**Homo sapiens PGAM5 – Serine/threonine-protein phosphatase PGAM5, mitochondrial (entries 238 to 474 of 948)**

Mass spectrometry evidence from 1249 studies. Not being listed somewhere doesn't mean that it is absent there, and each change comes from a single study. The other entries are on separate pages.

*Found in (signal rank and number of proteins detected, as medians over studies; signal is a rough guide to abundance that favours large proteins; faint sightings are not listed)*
- prostate cancer organoids; rank 1300 of 7100 (1 study)
- Expi293F cells; rank 920 of 3400 (1 study)
- SK-N-SH cells (Homo sapiens with West Nile virus); rank 900 of 3200 (1 study)
- T cells; rank 1000 of 4000 (5 studies, 760 to 1100)
- SW480 and SW620 cells; rank 960 of 3700 (1 study)
- HT-1080 cells; rank 1100 of 5000 (5 studies, 630 to 1700)
- SK-N-BE(2) cells; rank 1300 of 6600 (2 studies, 1000 to 1600)
- MOLT-4 cells; rank 1200 of 5600 (2 studies, 1100 to 1300)
- Calu-3 cells (Homo sapiens with Severe acute respiratory syndrome coronavirus 2); rank 1400 of 7400 (4 studies, 850 to 2800)
- A549-hACE2 cells; rank 1300 of 6700 (1 study)
- HCC827 cells; rank 1100 of 4500 (2 studies, 620 to 1500)
- OVSAHO cells; rank 1100 of 5000 (1 study)
- HCT-15 cells; rank 1200 of 5900 (2 studies, 970 to 1500)
- OCI-AML3 cells; rank 1100 of 4300 (3 studies, 610 to 1100)
- GP2d cells; rank 1300 of 6200 (1 study)
- microglia; rank 1400 of 7200 (1 study)
- brain microvascular endothelial cells; rank 1100 of 4900 (5 studies, 990 to 1300)
- astrocytes (Homo sapiens with Human immunodeficiency virus 1 with Severe acute respiratory syndrome coronavirus 2); rank 1200 of 5600 (1 study)
- CCRF-CEM cells; rank 990 of 3600 (1 study)
- LPS141 cells; rank 1300 of 6600 (1 study)
- HK-2 cells (Homo sapiens with Severe acute respiratory syndrome coronavirus 2); rank 1100 of 4300 (1 study)
- HaCaT cells; rank 1000 of 3900 (7 studies, 380 to 2000)
- Caco-2 cells; rank 1200 of 5200 (5 studies, 640 to 3300)
- U2OS cells; rank 1200 of 5000 (19 studies, middle half 990 to 1500)
- Mono-Mac-6 cells; rank 1300 of 6000 (1 study)
- skin tumor; rank 1300 of 6500 (1 study)
- diffuse intrinsic pontine glioma cells; rank 840 of 2600 (1 study)
- PEER cells; rank 960 of 3400 (1 study)
- Caki-1 cells; rank 870 of 2800 (2 studies, 500 to 1200)
- HSMM-C3 cells; rank 1100 of 4100 (1 study)
- colon goblet cells; rank 1400 of 6800 (1 study)
- LS1034 cells; rank 1500 of 7900 (1 study)
- Caco-2 cells (Homo sapiens with Severe acute respiratory syndrome coronavirus 2); rank 1200 of 5100 (4 studies, 620 to 1400)
- AML cells; rank 1300 of 5800 (4 studies, 930 to 1600)
- OCI-AML5 cells; rank 1300 of 5900 (1 study)
- CHLA-266 cells; rank 880 of 2700 (1 study)
- melanoma; rank 1500 of 7300 (3 studies, 1200 to 4300)
- THP-1 cells; rank 1200 of 4600 (18 studies, middle half 890 to 1400)
- PC-3 cells; rank 1300 of 5800 (8 studies, middle half 1200 to 1500)
- U937 cells; rank 1300 of 5400 (6 studies, 1100 to 1700)
- lung endothelial cells; rank 1600 of 8500 (1 study)
- MUTZ-3 cells; rank 1100 of 4200 (1 study)
- OE19 cells; rank 980 of 3200 (1 study)
- breast tumor; rank 1100 of 4400 (6 studies, 740 to 1400)
- cerebral cortex; rank 1300 of 5500 (5 studies, 680 to 1500)
- brain endothelial cells; rank 1600 of 8500 (1 study)
- THP-1 macrophages; rank 1200 of 4900 (7 studies, 870 to 3400)
- SK-N-BE(2)-C cells; rank 1200 of 4700 (1 study)
- HPAF-II cells; rank 900 of 2700 (3 studies, 480 to 980)
- HPB-ALL cells; rank 990 of 3200 (1 study)
- podocytes; rank 940 of 2900 (1 study)
- intrahepatic cholangiocarcinoma cell lines; rank 900 of 2700 (1 study)
- pancreatic β-like cell spheroids; rank 850 of 2400 (1 study)
- transplanted colon organoids; rank 1200 of 4700 (1 study)
- H9 embryonic stem cells; rank 1200 of 4600 (1 study)
- LX-2 cells; rank 1500 of 7300 (2 studies)
- NCI-H2030 cells; rank 1300 of 5600 (2 studies, 1000 to 1600)
- OMM2.5 cells; rank 1000 of 3400 (1 study)
- NCI-H1975 cells; rank 1300 of 5500 (2 studies, 1100 to 1600)
- induced neurons; rank 1400 of 5900 (5 studies, 1300 to 3900)
- SUP-T1 cells; rank 920 of 2700 (2 studies, 880 to 960)
- MD55A3 cells; rank 1600 of 7700 (1 study)
- BeWo b30 cells; rank 1100 of 4000 (1 study)
- skeletal muscle organoids; rank 540 of 920 (1 study)
- 143B cells; rank 1200 of 4500 (1 study)
- SCC-25 cells; rank 1000 of 3300 (1 study)
- MOLT-16 cells; rank 1000 of 3400 (1 study)
- OE33 cells; rank 1200 of 4600 (2 studies, 730 to 1700)
- skin-derived mast cells; rank 1100 of 4100 (1 study)
- kidney endothelial cells; rank 1700 of 8500 (1 study)
- RS4;11 cells; rank 1400 of 5800 (1 study)
- neurons; rank 1400 of 5800 (1 study)
- P12-ICHIKAWA cells; rank 1000 of 3300 (1 study)
- NB4 cells; rank 1300 of 4900 (2 studies, 780 to 1800)
- UPMD2 cells; rank 1000 of 3200 (1 study)
- SK-OV-3 cells; rank 1200 of 4400 (4 studies, 790 to 1900)
- sperm; rank 1000 of 3300 (8 studies, middle half 860 to 1200)
- endothelial colony forming cells; rank 1700 of 8300 (1 study)
- epidermis of skin equivalent; rank 1100 of 3700 (1 study)
- urothelial tumoroids; rank 1100 of 3800 (1 study)
- double-positive cells; rank 1400 of 5800 (1 study)
- GAMG cells; rank 1500 of 7000 (2 studies, 1200 to 1800)
- SUIT-2 cells; rank 870 of 2300 (2 studies, 850 to 900)
- CD8+ T cells; rank 990 of 2900 (1 study)
- iPSC-derived microglia; rank 1500 of 6500 (3 studies, 1400 to 4300)
- MelJuSo cells; rank 1300 of 5000 (2 studies, 860 to 1800)
- HepAD38 cells; rank 1200 of 4400 (1 study)
- HPDE cells; rank 930 of 2500 (1 study)
- KARPAS-45 cells; rank 1100 of 3400 (1 study)
- astrocytes (Homo sapiens with Severe acute respiratory syndrome coronavirus 2); rank 1400 of 5600 (1 study)
- breast cell lines; rank 900 of 2300 (1 study)
- left ventricle myocardium; rank 1000 of 2800 (1 study)
- cervical squamous cell carcinoma cells; rank 1500 of 6300 (1 study)
- OVCAR-8 cells; rank 1500 of 6300 (2 studies)
- brain organoids (Homo sapiens with Oropouche virus); rank 1400 of 5200 (1 study)
- HFE145 cells; rank 920 of 2400 (1 study)
- cholangiocytes; rank 1600 of 7500 (1 study)
- colorectal adenoma; rank 1400 of 5200 (2 studies, 900 to 1800)
- glioma stem cells; rank 1600 of 7000 (3 studies, 1100 to 1700)
- telencephalic organoids; rank 1500 of 5900 (1 study)
- head and neck squamous cell carcinoma tumor; rank 1800 of 9200 (1 study)
- differentiated neurons; rank 1100 of 3200 (1 study)
- tumor; rank 1500 of 6200 (1 study)
- C1R cells; rank 910 of 2200 (1 study)
- C3A cells; rank 1100 of 3400 (1 study)
- skin organoid epidermis; rank 1600 of 7100 (1 study)
- HaCaT cells (Homo sapiens with Human alphaherpesvirus 1); rank 1500 of 5800 (1 study)
- ALL-SIL cells; rank 1100 of 3300 (1 study)
- LN-229 cells; rank 1000 of 2900 (1 study)
- DAOY cells; rank 1500 of 5900 (2 studies, 1300 to 1700)
- ES-2 cells; rank 1400 of 4800 (1 study)
- KG-1a cells; rank 1500 of 6000 (1 study)
- HBLAK cells; rank 960 of 2400 (1 study)
- pancreatic stellate cells; rank 1300 of 4200 (1 study)
- AC16 cells (Homo sapiens with Severe acute respiratory syndrome coronavirus 2); rank 1300 of 4400 (1 study)
- RD cells (Homo sapiens with Enterovirus A71); rank 990 of 2600 (1 study)
- intestine; rank 990 of 2600 (1 study)
- A549-ACE2 cells (Homo sapiens with Severe acute respiratory syndrome coronavirus 2); rank 1500 of 5700 (3 studies, 1200 to 1700)
- hepatic stellate cells; rank 1600 of 6400 (1 study)
- iPSC-derived cardiomyocytes; rank 1300 of 4600 (8 studies, middle half 1200 to 1500)
- liver; rank 1300 of 4700 (20 studies, middle half 1200 to 1600)
- NBL-S cells; rank 1200 of 3900 (1 study)
- RPMI-8226 cells; rank 1500 of 6200 (2 studies, 1500 to 1600)
- SF188 cells; rank 1000 of 2800 (1 study)
- TEX cells; rank 1600 of 6800 (1 study)
- stem cell-derived cerebral organoids; rank 1500 of 5600 (1 study)
- dermal microvascular endothelial cells; rank 1600 of 6700 (2 studies, 1000 to 2200)
- bone marrow plasma cells; rank 1400 of 4900 (2 studies, 1300 to 1500)
- LOUCY cells; rank 1200 of 3600 (1 study)
- Huh7 xenograft tumor (Homo sapiens with Mus musculus); rank 1300 of 4400 (1 study)
- HBEC3-KT cells; rank 1300 of 4600 (1 study)
- MDA-MB-231 cells; rank 1400 of 4700 (33 studies, middle half 1100 to 1800)
- hepatocyte spheroids; rank 1100 of 3200 (3 studies, 850 to 1200)
- aortic endothelial cells; rank 1600 of 6100 (2 studies, 1400 to 1700)
- SEM cells; rank 1800 of 8100 (1 study)
- CD34+ hematopoietic stem/progenitor cells; rank 1700 of 7000 (1 study)
- A549-ACE2 cells; rank 1500 of 5700 (3 studies, 1300 to 1600)
- blood outgrowth endothelial cells; rank 1800 of 8300 (1 study)
- valve interstitial cells; rank 1800 of 7600 (1 study)
- NLF cells; rank 1200 of 3600 (1 study)
- aortic smooth muscle cells; rank 1500 of 5300 (1 study)
- mammary xenograft tumor (Homo sapiens with Mus musculus); rank 1800 of 8100 (1 study)
- colorectal tumor; rank 1500 of 5100 (4 studies, 870 to 2300)
- patient-derived glioblastoma cells; rank 1300 of 4100 (1 study)
- T24 cells; rank 1400 of 4400 (4 studies, 1000 to 1500)
- umbilical vein endothelial cells; rank 1300 of 4100 (6 studies, 1000 to 4300)
- coronary artery endothelial cells; rank 1400 of 4700 (3 studies, 1400 to 1500)
- Hs 578T cells; rank 1600 of 5800 (1 study)
- KURAMOCHI cells; rank 1500 of 5100 (1 study)
- SK-BR-3 cells; rank 1500 of 5600 (3 studies, 860 to 1900)
- brainstem organoids; rank 1100 of 3000 (1 study)
- platelets; rank 1200 of 3500 (5 studies, 1000 to 1500)
- lentoid bodies; rank 1900 of 8700 (1 study)
- AMO-1 cells; rank 1500 of 5300 (1 study)
- MO3.13 cells; rank 1000 of 2400 (2 studies, 800 to 1300)
- ReN-derived astrocytes; rank 1000 of 2300 (1 study)
- skin mast cells; rank 1100 of 2900 (1 study)
- cardiac endothelial cells; rank 1900 of 8400 (1 study)
- medulloblastoma tumor; rank 1900 of 8300 (1 study)
- HFF-1 cells (Homo sapiens with Human betaherpesvirus 5); rank 1500 of 5100 (1 study)
- bronchial epithelial cells; rank 1300 of 3600 (2 studies, 1000 to 1500)
- cancer cell lines; rank 1800 of 6900 (2 studies, 1600 to 1900)
- iPSC-derived cardiomyocyte differentiation culture; rank 1400 of 4400 (1 study)
- middle temporal gyrus; rank 1200 of 3200 (1 study)
- BxPC-3 cells; rank 1200 of 3300 (3 studies)
- skeletal muscle fibers; rank 1100 of 2800 (2 studies, 1000 to 1200)
- A549-ACE2 cells (Homo sapiens with Severe acute respiratory syndrome-related coronavirus); rank 1600 of 5700 (1 study)
- WM-266-4 cells; rank 1000 of 2500 (1 study)
- K029A cells; rank 1700 of 6600 (1 study)
- urothelial tumor cells; rank 1300 of 3700 (1 study)
- keratinocytes; rank 1400 of 4100 (6 studies, 1100 to 2000)
- jejunal enterocytes; rank 1700 of 6200 (1 study)
- liver endothelial cells; rank 2000 of 8400 (1 study)
- SW1990 cells; rank 1800 of 7000 (1 study)
- RERF-LC-KJ cells; rank 1200 of 3300 (1 study)
- oral squamous cell carcinoma tissue; rank 880 of 1700 (1 study)
- 2102Ep cells; rank 1200 of 3200 (1 study)
- NCI-H1568 cells; rank 1800 of 7200 (1 study)
- iPSC-derived midbrain progenitor cells; rank 1700 of 6700 (1 study)
- neuroepithelial stem cells; rank 1200 of 3200 (1 study)
- BE(2)-C cells; rank 1600 of 5400 (2 studies, 1000 to 2100)
- sensorimotor cortex; rank 1200 of 3200 (1 study)
- HPNE cells; rank 1500 of 4900 (1 study)
- BT-549 cells; rank 1700 of 5900 (4 studies, 1300 to 2100)
- iPSC-derived macrophages; rank 1600 of 5300 (3 studies, 1400 to 2300)
- LM3 cells; rank 1600 of 5300 (1 study)
- H1688 cells; rank 1000 of 2200 (1 study)
- A431/CCKBR cells; rank 1300 of 3500 (1 study)
- astrocytes; rank 1400 of 4000 (3 studies, 1400 to 1700)
- SKM-1 cells; rank 1700 of 6000 (1 study)
- pericytes; rank 1800 of 6500 (1 study)
- colon organoids; rank 1300 of 3300 (3 studies, 850 to 1500)
- NALM-6 cells; rank 2000 of 8100 (1 study)
- H4 neuroglioma cells; rank 1300 of 3500 (1 study)
- WaGa cells (Homo sapiens with Merkel cell polyomavirus); rank 1400 of 4200 (1 study)
- UPMM2 cells; rank 1200 of 3000 (1 study)
- mesenchymal stem cells; rank 1800 of 6300 (3 studies, 1300 to 2000)
- bronchial epithelial cells (Homo sapiens with Severe acute respiratory syndrome-related coronavirus); rank 1600 of 5400 (1 study)
- HSB-2 cells; rank 1300 of 3300 (1 study)
- pancreatic duct-like organoids; rank 1600 of 5200 (2 studies, 1400 to 1800)
- RPE1 cells; rank 1200 of 3000 (5 studies, 880 to 2200)
- UPMM3 cells; rank 1300 of 3200 (1 study)
- U-87 MG cells; rank 1600 of 5200 (4 studies, 1400 to 2000)
- iPS cells; rank 1300 of 3400 (5 studies, 1000 to 1900)
- LNCaP-abl cells; rank 980 of 1900 (1 study)
- NCM460 cells; rank 830 of 1300 (1 study)
- stratum corneum; rank 1300 of 3500 (1 study)
- RPTEC/TERT1 cells; rank 1300 of 3300 (2 studies, 1200 to 1500)
- bronchial epithelial cells (Homo sapiens with Severe acute respiratory syndrome coronavirus 2); rank 1700 of 5400 (1 study)
- ovarian carcinoma; rank 1500 of 4400 (1 study)
- MKL-1 cells (Homo sapiens with Merkel cell polyomavirus); rank 1400 of 3900 (1 study)
- granulosa cells; rank 1400 of 4000 (4 studies, 1300 to 1900)
- SK-HEP-1 cells; rank 1400 of 3600 (1 study)
- hESC-derived organoids; rank 1900 of 7200 (1 study)
- jejunal mucosa; rank 1800 of 6400 (1 study)
- SNU-C5 cells (Homo sapiens with Escherichia coli); rank 2200 of 9100 (1 study)
- Huh1 cells; rank 1800 of 5900 (2 studies, 1400 to 2100)
- naive pluripotent stem cells; rank 1500 of 4300 (1 study)
- neural stem cell spheroids; rank 1200 of 2600 (1 study)
- glioblastoma cells; rank 1900 of 6400 (5 studies, 1300 to 4200)
- OCI-Ly1 cells; rank 2100 of 7900 (1 study)
- medulloblastoma; rank 2000 of 7700 (2 studies, 1900 to 2200)
- cerebral organoids; rank 1800 of 5700 (8 studies, middle half 1400 to 2000)
- A-498 cells; rank 1700 of 5300 (2 studies, 830 to 2600)
- differentiated neural progenitor cells; rank 1800 of 5900 (1 study)
- AML blasts; rank 1800 of 5800 (2 studies, 1500 to 2100)
- BT-20 cells; rank 1800 of 6000 (2 studies, 1400 to 2200)
- intracellular in epithelial cells (Pseudomonas aeruginosa with Homo sapiens); rank 1500 of 4200 (1 study)
- pheochromocytoma cells; rank 1400 of 3600 (1 study)
- ovarian tumor; rank 2000 of 7300 (3 studies, 1400 to 2100)
- bone marrow mesenchymal stem cells; rank 1500 of 4000 (3 studies, 930 to 2200)
- N/TERT keratinocytes; rank 1600 of 4700 (1 study)
- thoracic aorta; rank 1900 of 6800 (1 study)
- epidermis; rank 1100 of 2300 (3 studies, 680 to 1700)
- HUVEC; rank 1900 of 6500 (5 studies, 1300 to 2800)
- peripheral blood AML blasts; rank 1800 of 5500 (1 study)
- stem cell-derived cardiomyocyte aggregates; rank 1500 of 4000 (1 study)